# TG 16:0_30:2

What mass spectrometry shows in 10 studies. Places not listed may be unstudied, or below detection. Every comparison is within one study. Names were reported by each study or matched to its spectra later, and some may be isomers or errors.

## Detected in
- blood plasma (Homo sapiens)	4 studies
- blood serum (Homo sapiens)	1 study
- umbilical cord blood plasma (Homo sapiens)	1 study
- MCF-7 cells (Homo sapiens)	1 study
- T-47D cells (Homo sapiens)	1 study
- A549 cells (Homo sapiens)	1 study
- blood plasma (Mus musculus)	1 study
- liver (Mus musculus)	1 study

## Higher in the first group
- long-chain triglyceride ketogenic diet vs control diet, in plasma of mice bearing A375 human melanoma xenografts: 3.6× (n=11)
- LCT-MCT ketogenic diet vs control diet, in plasma of mice bearing A375 human melanoma xenografts: 3.2× (n=10)
- long-chain triglyceride ketogenic diet vs control diet, in plasma of mice bearing WM3000 human melanoma xenografts: 6.8× (n=12)
- LCT-MCT ketogenic diet vs control diet, in plasma of mice bearing WM3000 human melanoma xenografts: 8.2× (n=12); this study has 2 more such comparisons

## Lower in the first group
- chronic 10% CCl4 vs olive oil control, in liver of adult male mice: 3.7× (n=6)
- giredestrant plus palbociclib (7 days) vs DMSO, in human T-47D breast cancer cells: 2.1× (n=4)